== Toe1, Target of EGR1 protein 1 in Mus musculus ==

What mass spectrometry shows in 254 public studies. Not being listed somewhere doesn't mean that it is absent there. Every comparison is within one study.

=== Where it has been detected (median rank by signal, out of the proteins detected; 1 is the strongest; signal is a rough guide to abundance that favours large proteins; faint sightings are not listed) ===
* spinal cord macrophages — no. 1400 of 8400 (1 study)
* spermatocytes — no. 1500 of 7000 (1 study)
* Th17 cells — no. 1500 of 6000 (1 study)
* γδT17 cells — no. 1600 of 6100 (1 study)
* marginal zone B cells — no. 1500 of 4900 (1 study)
* splenic marginal zone B cells — no. 1500 of 4900 (1 study)
* mini-oocytes — no. 1700 of 6000 (1 study)
* ML-1 cells — no. 1900 of 7000 (1 study)
* activated B cells — no. 2000 of 7800 (2 studies, 1600 to 2500)
* naive CD8+ T cells — no. 1800 of 4700 (2 studies, 1700 to 1800)
* blood myeloid cells — no. 2000 of 6000 (1 study)
* spermatogonia — no. 2000 of 5900 (2 studies, 1900 to 2200)
* activated CD4+ T cells — no. 1800 of 4600 (2 studies, 1400 to 2300)
* neuroblastoma tumor — no. 2500 of 8200 (2 studies, 1700 to 3300)
* round spermatids — no. 2100 of 6100 (2 studies, 2100 to 2200)
* naive CD4+ T cells — no. 1800 of 4200 (2 studies, 1400 to 2200)
* spleen B cells — no. 2100 of 5900 (2 studies, 1900 to 2400)
* MutuDC cells — no. 2400 of 6400 (1 study)
* activated splenocytes — no. 2100 of 5000 (1 study)
* blastocyst — no. 1700 of 3100 (2 studies, 1300 to 2000)
* CD8+ T cells — no. 2400 of 6700 (12 studies, middle half 2200 to 2500)
* lymph node T cells — no. 2500 of 7000 (1 study)
* Hepa 1-6 cells — no. 2400 of 6100 (2 studies, 1700 to 3100)
* B cells — no. 2400 of 6000 (3 studies, 2000 to 2900)
* leukemia stem cells — no. 2400 of 6100 (2 studies, 1900 to 3000)
* CD4+ T cells — no. 2700 of 7100 (7 studies, 2100 to 3200)
* microglia — no. 2500 of 6300 (7 studies, 1200 to 3700)
* Th2 cells — no. 2700 of 7200 (2 studies, 2400 to 3000)
* thymus — no. 2800 of 7900 (2 studies, 2800 to 2900)
* posterior presomitic mesoderm — no. 2800 of 7400 (1 study)
* T-cell blasts — no. 2100 of 4100 (1 study)
* somites — no. 2800 of 7500 (1 study)
* forebrain excitatory neurons — no. 2300 of 4700 (1 study)
* spleen T cells — no. 1900 of 3300 (1 study)
* dorsal root ganglion — no. 3100 of 8800 (2 studies, 2200 to 4100)
* anterior presomitic mesoderm — no. 3000 of 7500 (1 study)
* retinal progenitor cells — no. 2400 of 4700 (1 study)
* muscle stem cells — no. 2700 of 5900 (2 studies, 2000 to 3300)
* embryo head — no. 3000 of 7400 (1 study)
* Ba/F3 cells — no. 2600 of 5300 (2 studies, 2500 to 2600)
* inhibitory forebrain neurons — no. 2200 of 3800 (1 study)
* cytotoxic T cells — no. 2900 of 6700 (4 studies, 2500 to 3400)
* nucleus pulposus — no. 2400 of 4300 (1 study)
* C2C12 cells — no. 3100 of 7200 (1 study)
* natural killer cells — no. 2500 of 4600 (2 studies, 2200 to 2700)
* LM3 cells — no. 2800 of 5800 (1 study)
* IMG microglial cells — no. 3200 of 7700 (2 studies, 2500 to 3900)
* kidney glomerulus — no. 3500 of 8800 (1 study)
* glomeruli — no. 3700 of 9700 (1 study)
* retina — no. 3100 of 6700 (4 studies, 2300 to 4300)
* embryonic fibroblasts — no. 3000 of 6500 (15 studies, middle half 2800 to 3500)
* testis — no. 3200 of 7200 (5 studies, 2100 to 4000)
* blood progenitor cells — no. 3400 of 8300 (1 study)
* spleen — no. 3400 of 7800 (8 studies, middle half 3100 to 3600)
* cortical neurons — no. 2800 of 5500 (3 studies, 2600 to 4800)
* sperm — no. 2500 of 4200 (1 study)
* splenic red pulp macrophages — no. 3100 of 6400 (1 study)
* CLU177 cells — no. 2500 of 4100 (1 study)
* spinal cord neural stem cells — no. 2800 of 5400 (1 study)
* gastruloids — no. 2800 of 5000 (1 study)
* embryonic stem cells — no. 2900 of 5400 (18 studies, middle half 2500 to 3000)
* paw skin — no. 3200 of 6900 (2 studies, 3100 to 3400)
* bone marrow pro/pre-B cells — no. 2500 of 4200 (1 study)
* podocytes — no. 3400 of 7400 (1 study)
* pancreatic islets — no. 3600 of 8400 (3 studies, 3400 to 4000)
* midbrain — no. 2900 of 5100 (1 study)
* primary neurons — no. 3900 of 9200 (1 study)
* MH22a cells — no. 3200 of 6300 (1 study)
* preCFU-E bone marrow progenitors — no. 2700 of 4400 (1 study)
* lung tumor — no. 2700 of 4400 (1 study)
* bone marrow inflammatory monocytes — no. 3400 of 6700 (1 study)
* preMegE bone marrow progenitors — no. 2700 of 4200 (1 study)
* T cells — no. 3400 of 6800 (2 studies, 3300 to 3500)
* NIH-3T3 cells — no. 3400 of 6800 (3 studies, 3400 to 3900)
* brain endothelial cells — no. 3600 of 7200 (1 study)
* fibroblasts — no. 3400 of 6400 (2 studies, 2900 to 3800)
* immortalized macrophages — no. 3000 of 4900 (1 study)
* lung — no. 3800 of 7900 (7 studies, 2500 to 4700)
* AML cells — no. 3200 of 5600 (1 study)
* colon (Mus musculus with Citrobacter rodentium) — no. 3000 of 4700 (1 study)
* pancreatic cancer cells — no. 3600 of 7100 (1 study)
* forebrain — no. 3800 of 7600 (1 study)
* hepatoma cells — no. 4000 of 8600 (1 study)
* pancreatic epithelial cells — no. 3200 of 5400 (1 study)
* embryo — no. 3300 of 5700 (1 study)
* head — no. 3400 of 5800 (1 study)
* bone marrow-derived macrophages — no. 3900 of 7800 (3 studies, 3700 to 5300)
* bone marrow — no. 3900 of 7600 (2 studies, 2700 to 5200)
* peritoneal mast cells — no. 3100 of 4700 (1 study)
* mIMCD3 cells — no. 3400 of 5400 (1 study)
* neocortex — no. 3300 of 5100 (1 study)
* colon — no. 4300 of 8800 (3 studies, 4300 to 4800)
* immortalized bone marrow-derived macrophages — no. 3100 of 4400 (1 study)
* iKras PDAC cells — no. 3300 of 5100 (1 study)
* peritoneal exudate cells — no. 3200 of 4700 (1 study)
* MEF cells — no. 3300 of 5100 (1 study)
* RAW264.7 cells — no. 3500 of 5700 (2 studies, 3000 to 4100)
* peritoneal macrophages — no. 3900 of 6800 (1 study)
* liver — no. 4000 of 7000 (19 studies, middle half 3600 to 4600)
* hematopoietic progenitor cells — no. 3900 of 6600 (1 study)
* ovary — no. 4000 of 6900 (2 studies, 3900 to 4100)
* hippocampal neurons — no. 4300 of 8000 (1 study)
* striatum — no. 4000 of 7000 (2 studies, 3300 to 4700)
* pluripotent stem cells — no. 4000 of 7000 (1 study)
* large intestine — no. 4100 of 7300 (1 study)
* tenocytes — no. 3900 of 6200 (1 study)
* pancreatic cancer organoids — no. 3500 of 5100 (1 study)
* pericytes — no. 3500 of 5000 (1 study)
* kidney — no. 4200 of 7100 (6 studies, 2700 to 5200)
* BV-2 cells — no. 4000 of 6200 (3 studies, 3000 to 4600)
* heart — no. 3900 of 6000 (2 studies, 3100 to 4700)
* cerebellum — no. 4100 of 6500 (2 studies, 3800 to 4500)
* colon epithelial cells — no. 4300 of 6800 (3 studies, 2400 to 4700)
* Neuro-2a cells — no. 4400 of 7200 (2 studies, 4100 to 4600)
* stomach — no. 4500 of 7700 (2 studies, 4200 to 4900)
* lung adenocarcinoma cells — no. 3800 of 5500 (1 study)
* CGR8 cells — no. 4000 of 6000 (1 study)
* thoracic aorta — no. 4600 of 7900 (1 study)
* N9 microglia — no. 4200 of 6300 (1 study)
* cultured microglia — no. 4400 of 7000 (1 study)
* liver sinusoidal endothelial cells — no. 4300 of 6500 (1 study)
* J774A.1 cells — no. 4100 of 5900 (1 study)
* B16-F10 cells — no. 4600 of 7400 (1 study)
* brain — no. 5300 of 9400 (3 studies, 5000 to 5900)
* astrocytes — no. 4500 of 6800 (2 studies, 4200 to 4800)
* colon epithelium (Mus musculus with Citrobacter rodentium) — no. 4400 of 6300 (1 study)
* hepatocytes — no. 4900 of 7700 (2 studies, 4400 to 5400)
* kidney tubules — no. 4600 of 6600 (1 study)
* intestinal epithelial cells — no. 4900 of 7300 (1 study)
* subcutaneous adipose tissue — no. 5600 of 8700 (1 study)
* MIN6 cells — no. 5500 of 8300 (1 study)
* intestine — no. 5400 of 8000 (1 study)
* visceral adipose tissue — no. 5700 of 8700 (1 study)

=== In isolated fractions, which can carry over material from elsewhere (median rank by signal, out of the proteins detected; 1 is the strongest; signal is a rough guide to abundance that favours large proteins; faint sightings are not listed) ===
* brain endothelial cells, extracellular vesicles — no. 940 of 4900 (1 study)
* embryonic stem cells, chromatin — no. 1600 of 6100 (2 studies, 1200 to 1900)

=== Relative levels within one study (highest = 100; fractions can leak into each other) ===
* microglia 100, BV-2 cells 21, cultured microglia 20
* paw skin 100, dorsal root ganglion 66, sciatic nerve 18

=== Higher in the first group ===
* 8-cell embryo vs 4-cell embryo [mouse oocytes and preimplantation embryos]: quantified only in 8-cell (n=3)
* blastocyst vs full-grown oocyte [blastocysts from C57BL/6J female x PWK/PhJ male mice, cultured in vitro from 8-cell embryos vs full-grown oocytes of C57BL/6J female mice]: quantified only in Blastocyst (n=2)
* ZNG1 mutant vs wild type, both with Beng50 [cultured mouse cells with mutant ZNG1 vs cultured mouse cells with wild-type ZNG1]: 1.7× (n=4)
* Hpb infection (day 14) vs naive, in mast cell ST2 cKO mice [duodenum of adult MCPT5Cre x ST2f/f mast cell ST2 conditional knockout mice]: 1.7× (n=4)
* 48 h vs 0 h [mouse embryonic stem cell-derived gastruloids]: 1.5× (n=3)
* 72 h vs 0 h [mouse embryonic stem cell-derived gastruloids]: 1.8× (n=3)
* siRNA knockdown vs negative control siRNA [cultured NG2-positive pericytes from mouse skin]: 1.7× (n=3)
* spared nerve injury vs sham surgery, 14 days after [sciatic nerve of 4-week-old male mice]: quantified only in male 4w SNI d14 (n=6)

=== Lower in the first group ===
* anti-CD40 + IL-4 (40 h) vs naive [B cells purified from lymph nodes of adult C57BL/6 mice]: 1.7× (n=3)
* anti-IgM + anti-CD40 (40 h) vs naive [B cells purified from lymph nodes of adult C57BL/6 mice]: 1.7× (n=3)
* anti-IgM + anti-CD40 + IL-4 (40 h) vs naive [B cells purified from lymph nodes of adult C57BL/6 mice]: 1.5× (n=3)
* anti-IgM + IL-4 (40 h) vs naive [B cells purified from lymph nodes of adult C57BL/6 mice]: 1.6× (n=3)
* 4 weeks vs 1 week of age [brain of C57BL/6J mice]: 1.9× (n=9)
* 6-AN/Cys@ZIF-8 (24 h) vs untreated [mouse Hepa1-6 hepatoma cells]: 1.8× (n=4)
* LPS (6 h) vs untreated [immortalized mouse macrophages (wild type)]: 2× (n=3)
* LPS (24 h) vs untreated [immortalized mouse macrophages (wild type)]: 1.8× (n=3)
* LPS (6 h) vs untreated, in MARCKS knockout cells [immortalized mouse macrophages with CRISPR MARCKS knockout]: 2.9× (n=3)
* LPS (24 h) vs untreated, in MARCKS knockout cells [immortalized mouse macrophages with CRISPR MARCKS knockout]: 2× (n=3)
* differentiated enterocyte-like state (Wnt inhibition with IWP-2) vs crypt-like state (Wnt stimulation with CHIR99021) [mini-gut organoids grown from mouse Lgr5+ intestinal stem cells in Matrigel]: 1.7× (n=3)
* differentiated (Wnt inhibition, IWP-2) vs crypt-like (Wnt stimulation, CHIR99021) [mini-gut organoids grown in Matrigel from mouse Lgr5+ intestinal stem cells]: 1.7× (n=3)
* IL-4 vs untreated [cultured primary mouse mast cells]: 1.6× (n=4)
* IgE and IL-4 vs untreated [cultured primary mouse mast cells]: 2.2× (n=4)
* osmotic stress (sucrose 450 mosm/L, 24 h) vs control medium, both mock transfected [mouse embryonic fibroblast (MEF) cells]: 2× (n=5)
* beta-cell Vps41 knockout vs floxed control [pancreatic islets of female mice]: 1.5× (n=3)
* ERK inhibitor (24 h) vs DMSO [primary myoblasts isolated from mouse gastrocnemius muscle and expanded in culture]: quantified only in DMSO control (n=3)

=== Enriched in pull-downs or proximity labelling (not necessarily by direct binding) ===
* anti-Menin pull-down vs control IgG pull-down [cerebral cortex of E18.5 mouse embryos]: 45× (n=2)
* PROX1 pull-down vs control IgG [anti-PROX1 and control IgG chromatin pull-downs from crosslinked nuclear extracts of liver of adult C57BL/6N mice]: quantified only in PROX1 (n=4)
* Biotin-pd7SK pull-down vs scrambled Biotin-scr control [streptavidin pull-downs with biotinylated RNA oligonucleotides from lysate of mouse NSC-34 cells]: 12× (n=3)
* 5' triphosphate dsRNA vs 5' hydroxyl dsRNA [nucleic acid affinity pull-downs from lysates of mouse RAW 264.7 macrophages]: 2.2× (n=4)

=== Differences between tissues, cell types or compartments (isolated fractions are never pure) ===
* dorsal spinal cord vs dorsal root ganglia [Mus musculus]: quantified only in DRG (n=6)
* exosomes vs parental cell lysate [Mus musculus T-cell blasts]: 11× lower (n=3)
* exosomes vs parental cell lysate [Mus musculus T-cell blasts]: quantified only in CD8 T cells (n=3)

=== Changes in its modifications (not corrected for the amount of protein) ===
* S288 phosphorylation (Q9D2E2): 4OHT induction of cRAF-ErT2 (2 h) vs non-induced, both with DMSO [Erk1-knockout, Erk2-null mouse embryonic stem cells expressing analogue-sensitive Erk2 Q103A and inducible cRAF-ErT2]: 2.9× lower (n=3)
* S349 phosphorylation (Q9D2E2): BCNU and auranofin (2 h) vs untreated, both without insulin [3T3-L1 adipocytes differentiated in culture from fibroblasts]: 2.4× higher (n=4)
* S349 phosphorylation (Q9D2E2): insulin stimulation vs no insulin, both untreated [3T3-L1 adipocytes differentiated in culture from fibroblasts]: 11× higher (n=4)
* S349 phosphorylation (Q9D2E2): insulin (100 nM, 10 min) vs no insulin, in control cells [mouse 3T3-L1 adipocytes differentiated in culture]: 5.3× higher (n=6)
* S349 phosphorylation (Q9D2E2): insulin (100 nM, 10 min) vs no insulin, in dexamethasone-treated cells [mouse 3T3-L1 adipocytes differentiated in culture]: 4.4× higher (n=4)
* S349 phosphorylation (Q9D2E2): insulin (100 nM, 10 min) vs no insulin, in MPQ-treated cells [mouse 3T3-L1 adipocytes differentiated in culture]: 5.7× higher (n=4)
* S349 phosphorylation (Q9D2E2): insulin (100 nM, 10 min) vs no insulin, in antimycin A-treated cells [mouse 3T3-L1 adipocytes differentiated in culture]: 2.7× higher (n=4)
* S349 phosphorylation (Q9D2E2): chronic insulin vs untreated, both insulin-stimulated [mouse 3T3-L1 adipocytes differentiated in culture]: 4.8× lower (n=4)
* S349 phosphorylation (Q9D2E2): JAK2 V617F vs wild-type JAK2, both untreated [mouse Ba/F3 pro-B cells expressing JAK2]: 1.5× higher (n=4)
* S349 phosphorylation (Q9D2E2): ruxolitinib and EPO vs EPO alone, wild-type JAK2 [mouse Ba/F3 pro-B cells expressing JAK2]: 2.6× lower (n=4)
* S349 phosphorylation (Q9D2E2): HBSS starvation (1 h) vs fed DMEM, in ULK1-re-expressing cells [ULK1/ULK2 double knockout mouse embryonic fibroblasts]: 1.8× lower (n=5)
* S352 phosphorylation (Q9D2E2): JAK2 V617F vs wild-type JAK2, both untreated [mouse Ba/F3 pro-B cells expressing JAK2]: quantified only in V617F untreated (n=4)
* S352 phosphorylation (Q9D2E2): EPO vs untreated, wild-type JAK2 [mouse Ba/F3 pro-B cells expressing JAK2]: quantified only in WT EPO (n=4)
* S352 phosphorylation (Q9D2E2): ruxolitinib and EPO vs EPO alone, wild-type JAK2 [mouse Ba/F3 pro-B cells expressing JAK2]: 2.6× lower (n=4)
* S375 phosphorylation (Q9D2E2): HBSS starvation (1 h) vs fed DMEM, in ULK1-re-expressing cells [ULK1/ULK2 double knockout mouse embryonic fibroblasts]: 2.1× higher (n=5)
* S375 phosphorylation (Q9D2E2): 72 h of epiblast-like cell induction vs untreated [mouse embryonic stem cells (E14TG2a) differentiated towards epiblast-like cells]: 2.7× higher (n=4)
* S5 phosphorylation (Q9D2E2): 32 °C vs 37 °C, both in 350 mOsm/l medium [quiescent primary lung fibroblasts from mice, grown to confluence in culture]: 1.5× higher (n=2)